# Rattus norvegicus Cct3 T-complex protein 1 subunit gamma [Q6P502]

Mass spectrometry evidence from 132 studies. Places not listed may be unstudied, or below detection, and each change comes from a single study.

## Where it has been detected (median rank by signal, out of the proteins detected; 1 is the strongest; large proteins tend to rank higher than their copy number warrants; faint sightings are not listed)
spermatocytes: no. 18 of 4300 (1 study)
spermatids: no. 18 of 4200 (1 study)
heart primordium: no. 59 of 7200 (1 study)
primitive heart tube: no. 65 of 7100 (1 study)
Sertoli cells: no. 65 of 4400 (1 study)
oligodendrocyte precursor cells: no. 61 of 3400 (1 study)
cortical neurons: no. 72 of 3300 (2 studies, 57 to 86)
thymus: no. 82 of 3800 (1 study)
INS-1 cells: no. 100 of 5000 (1 study)
testis: no. 87 of 3000 (4 studies, 70 to 100)
INS-1 832/13 cells: no. 98 of 3200 (1 study)
INS-1E cells: no. 140 of 6300 (2 studies, 57 to 230)
neurointermediate lobe of pituitary: no. 180 of 7400 (2 studies, 150 to 200)
cardiomyocytes: no. 140 of 3500 (4 studies, 120 to 560)
R28 cells: no. 160 of 4200 (1 study)
NR8383 macrophages: no. 95 of 1300 (1 study)
cardiomyocyte-neuron co-culture: no. 140 of 2500 (1 study)
RCS cells: no. 170 of 3400 (1 study)
cultured neuronal cells: no. 250 of 6300 (1 study)
medial prefrontal cortex: no. 220 of 4500 (1 study)
astrocytes: no. 150 of 2200 (2 studies, 79 to 230)
left atrium: no. 250 of 5600 (1 study)
medial amygdala: no. 230 of 4500 (1 study)
right atrium: no. 270 of 5700 (1 study)
NR8383 cells: no. 210 of 3700 (2 studies, 92 to 330)
cardiac fibroblasts: no. 190 of 2800 (1 study)
cerebellum molecular layer: no. 270 of 5100 (1 study)
lateral septum: no. 240 of 3800 (1 study)
PC12 cells: no. 240 of 3600 (3 studies, 78 to 290)
visual cortex: no. 170 of 1900 (1 study)
C6 cells: no. 130 of 1100 (2 studies, 92 to 170)
cerebellar white matter: no. 280 of 4900 (1 study)
prostate: no. 260 of 3900 (1 study)
ovary: no. 210 of 2400 (1 study)
trigeminal ganglion: no. 310 of 4800 (1 study)
hippocampus: no. 280 of 4000 (11 studies, middle half 210 to 330)
spleen: no. 240 of 2600 (1 study)
left ventricle: no. 350 of 5400 (1 study)
brain: no. 290 of 3200 (9 studies, middle half 240 to 400)
frontal cortex: no. 400 of 5800 (2 studies, 250 to 540)
lung: no. 390 of 5100 (3 studies, 390 to 440)
glomerulus: no. 430 of 6200 (1 study)
neocortex: no. 330 of 3300 (1 study)
bone marrow mesenchymal stromal cells: no. 500 of 7300 (1 study)
ependymal cells: no. 200 of 1100 (1 study)
heart ventricle: no. 270 of 2100 (1 study)
right ventricle: no. 380 of 3200 (2 studies, 350 to 400)
spinal cord: no. 510 of 5500 (4 studies, 370 to 960)
colon: no. 310 of 1800 (1 study)
cerebrospinal fluid: no. 230 of 990 (1 study)
heart left ventricle: no. 420 of 3300 (4 studies, 260 to 630)
atrial cardiomyocytes: no. 490 of 4400 (1 study)
kidney tubules: no. 580 of 5900 (1 study)
spinal dorsal horn: no. 320 of 1700 (1 study)
blood: no. 280 of 1400 (1 study)
nucleus accumbens: no. 610 of 5900 (2 studies, 220 to 1000)
kidney: no. 530 of 4000 (6 studies, 410 to 620)
liver: no. 470 of 3000 (14 studies, middle half 330 to 570)
skeletal muscle: no. 450 of 2600 (2 studies, 390 to 510)
cochlea: no. 420 of 2000 (1 study)
retina: no. 260 of 690 (1 study)
bronchoalveolar lavage fluid: no. 340 of 1100 (1 study)
biotube graft: no. 410 of 1600 (1 study)
skin: no. 300 of 780 (1 study)
heart: no. 510 of 2100 (14 studies, middle half 460 to 560)
primary hepatocytes: no. 570 of 2200 (1 study)
cerebral cortex: no. 860 of 3900 (1 study)
muscle: no. 550 of 1400 (1 study)
plantaris muscle: no. 520 of 1100 (1 study)
urine: no. 860 of 1900 (1 study)
liver microtissues: no. 610 of 880 (1 study)
submandibular gland: no. 2300 of 4700 (1 study)

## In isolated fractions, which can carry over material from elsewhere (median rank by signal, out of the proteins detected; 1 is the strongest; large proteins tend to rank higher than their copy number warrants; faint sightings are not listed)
INS-1E cells, cytoplasm: no. 110 of 6800 (1 study)
cultured neurons, membranes: no. 89 of 2300 (1 study)
INS-1E cells, membranes: no. 230 of 9300 (1 study)
L6 myoblasts, membranes: no. 210 of 6200 (1 study)
hippocampus, synaptosomes: no. 160 of 2100 (1 study)
PC12 cells, culture medium: no. 140 of 1600 (2 studies)
cultured neuronal cells, culture medium: no. 220 of 2900 (1 study)
NR8383 cells, culture medium: no. 120 of 780 (1 study)
hippocampus, synaptoneurosomes: no. 270 of 3800 (1 study)
frontal cortex, synaptosomes: no. 370 of 6700 (1 study)
prefrontal cortex, non-synaptic mitochondria: no. 140 of 960 (1 study)
brain, synaptic vesicles: no. 250 of 2300 (2 studies, 120 to 390)
spermatids, manchette: no. 220 of 1700 (1 study)
prefrontal cortex, synaptosomes: no. 240 of 1800 (1 study)
NR8383 macrophages, culture medium: no. 140 of 540 (1 study)
prefrontal cortex, synaptosol: no. 180 of 850 (1 study)
prefrontal cortex, cytosol: no. 210 of 1200 (2 studies, 210 to 220)
striatum, membranes: no. 310 of 2400 (1 study)
neonatal ventricular myocytes, culture medium: no. 160 of 620 (1 study)
cardiomyocytes, membranes and myofilaments: no. 340 of 1500 (1 study)
right ventricle, mitochondria: no. 510 of 2500 (1 study)
liver, microsomes: no. 850 of 5400 (1 study)
INS-1E cells, nucleus: no. 1100 of 9300 (1 study)

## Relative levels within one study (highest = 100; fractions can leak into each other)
testis 100, spleen 40, liver 35, brain 33, down to heart 21
testis 100, kidney 29, lung 25, skeletal muscle 22
testis 100, brain 39, liver 35, kidney 31
tumor cell spheroids 100, angiotumoroids 81, microvascular fragment spheroids 44
fractions of INS-1E cells: cytoplasm 100, membranes 41, whole 39, nucleus 9

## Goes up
angiotumoroids of primary rat breast tumor cells co-cultured with adipose-derived microvascular fragments in low-attachment culture vs spheroids of rat adipose-derived microvascular fragments grown in low-attachment culture; angiotumoroid (tumor cells plus microvascular fragments) vs microvascular fragment spheroid: 1.9× (n=4)
liver microsomal fraction of adult male Wistar rats; amphetamine (4 mg/kg daily, 10 days) vs saline control: 2.1× (n=3)
liver microsomal fraction of adult male Wistar rats; morphine (10 mg/kg daily, 10 days) vs saline control: 2.3× (n=3)

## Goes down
liver of male Sprague-Dawley rats; pork protein diet vs casein diet: 1.7× (n=10)

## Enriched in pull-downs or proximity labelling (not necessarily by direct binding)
streptavidin pull-downs from adult rat cardiomyocytes expressing Cavβ2b-V5-APEX2, treated with biotin-phenol; biotinylated (+H2O2) vs non-activated (-H2O2) Cavβ2b-APEX2 pull-down: quantified only in with H2O2 (n=3)
anti-HA pull-downs from rat INS-1E cells; Tent5a wild-type pull-down vs uninduced control pull-down: quantified only in Tent5a WT (n=4)
anti-HA pull-downs from rat INS-1E cells; catalytically inactive Tent5a M1 pull-down vs uninduced control pull-down: quantified only in Tent5a M1 (n=4)

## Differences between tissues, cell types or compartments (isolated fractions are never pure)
femoral bone tissue of rats; defect callus with scaffold vs contralateral bone, diabetic rats, 21 days: 1.3× lower (n=4)
Rattus norvegicus INS-1E cells; cytoplasm vs total lysate: 1.8× higher (n=3)
Rattus norvegicus INS-1E cells; nucleus vs total lysate: 4.2× lower (n=3)
Rattus norvegicus; skeletal muscle vs liver, both fresh frozen: 1.7× lower (n=4)
Rattus norvegicus; testis vs liver, both fresh frozen: 3.8× higher (n=4)
Rattus norvegicus; testis vs kidney: 3.6× higher (n=4)
Rattus norvegicus; testis vs liver: 2.2× higher (n=3)

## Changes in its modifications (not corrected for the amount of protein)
S252 phosphorylation (Q6P502): differentiated rat L6 myotubes; hyperosmotic stress vs untreated: 2.1× higher (n=3)